**Polar metabolites of a vancomycin-intermediate Staphylococcus aureus mutant versus its hVISA parent MM66**

A vancomycin-intermediate (VISA) mutant was isolated from the clinical hVISA strain MM66 by selection on 3 mg/l vancomycin, and its polar metabolites were compared with those of the parent by gas chromatography–mass spectrometry. VISA strains typically acquire mutations that remodel cell wall metabolism, often giving thicker peptidoglycan that traps vancomycin before it reaches its D-Ala-D-Ala target. The specific mutations in this mutant are not described.

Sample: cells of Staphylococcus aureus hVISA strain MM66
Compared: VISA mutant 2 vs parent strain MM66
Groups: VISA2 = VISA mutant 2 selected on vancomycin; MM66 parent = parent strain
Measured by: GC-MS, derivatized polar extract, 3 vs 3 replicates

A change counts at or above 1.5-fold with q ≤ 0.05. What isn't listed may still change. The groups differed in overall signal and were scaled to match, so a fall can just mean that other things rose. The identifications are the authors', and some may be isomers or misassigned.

Of 132 compounds compared, 23 were higher and 37 lower in “VISA2” than in “MM66 parent”.

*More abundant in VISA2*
compound	fold_change	consistent_replicates	q
Palmitelaidic acid	3.3x	3/3	0.0009
Propane-1,2-diol	2.6x	3/3	0.002
N-Acetylglucosylamine	2.5x	3/3	0.0009
2-Methylserine	2.5x	3/3	0.004
4-Hydroxyproline	2.4x	3/3	0.004
Cystathionine	2.1x	3/3	0.005
Glutamine	2.1x	3/3	0.02
Ornithine	2x	3/3	0.007
Cadaverine	2x	3/3	0.04
Glycolic acid	1.9x	3/3	0.007
Xylitol	1.9x	3/3	0.01
Urea	1.8x	3/3	0.03
Alanine	1.6x	3/3	0.03
Proline	1.6x	3/3	0.008
5'-Methylthioadenosine	1.6x	3/3	0.02

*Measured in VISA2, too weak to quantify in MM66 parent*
compound	replicates_detected
Sorbitol 6-phosphate	3/3
Galactosamine	3/3
Myristic acid	3/3
Inosine	3/3
Lauric acid	3/3
Hypoxanthine	3/3
Hydroxypyruvic acid	3/3
Cysteine	3/3

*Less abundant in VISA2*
molecule	fold_change	consistent_replicates	q
Mannitol	10x	3/3	6e-06
Fructose 6-phosphate	5.6x	3/3	6e-06
Mannose 6-phosphate	4.8x	3/3	0.0002
beta-Alanine	3.9x	3/3	0.0007
MG 15:0	2.7x	3/3	0.002
Ethyl phosphate	2.6x	3/3	0.002
Docosanol	2.6x	3/3	0.004
Methylhexadecanoic acid	2.4x	3/3	0.0009
Glucose 6-phosphate	2.4x	3/3	0.002
Mannitol phosphate	2.3x	3/3	0.007
N-Acetylserine	2.2x	3/3	0.002
Thymine	2.2x	3/3	0.007
2-Hydroxyglutaric acid	2.2x	3/3	0.002
Methyl galactopyranoside	2.1x	3/3	0.007
Glycerol 3-phosphate	2x	3/3	0.002
Heptadecanoic acid	2x	3/3	0.0009
Nonadecanoic acid	2x	3/3	0.002
Pentadecanoic acid	1.9x	3/3	0.004
Ribitol	1.9x	3/3	0.01
2-Aminoadipic acid	1.8x	3/3	0.007
Glycerol	1.7x	3/3	0.01
Guanine	1.7x	3/3	0.01
Behenic acid	1.7x	3/3	0.04
Spermidine	1.7x	3/3	0.007
Pyruvic acid	1.7x	3/3	0.007
Pipecolic acid	1.7x	3/3	0.03
Glycine	1.6x	3/3	0.03
Uridine	1.6x	3/3	0.05
Eicosanoic acid	1.5x	3/3	0.02

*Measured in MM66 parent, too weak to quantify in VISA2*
compound	replicates_detected
Citramalic acid	3/3
2-Aminobutyric acid	3/3
Methylcytosine	3/3
Sorbitol	3/3
Xylulose	3/3
Glucose	3/3
MG 12:0	3/3
Galactitol	3/3

The mutant has more glutamine, ornithine, proline, alanine and cadaverine, and less of several sugars, sugar alcohols and sugar phosphates, including mannitol, fructose 6-phosphate, mannose 6-phosphate and glucose 6-phosphate. This pattern may reflect a shift of carbon from central sugar metabolism towards some amino acids, including alanine, which feeds the peptidoglycan stem peptide. GC-MS of derivatized extracts cannot tell D- from L-alanine.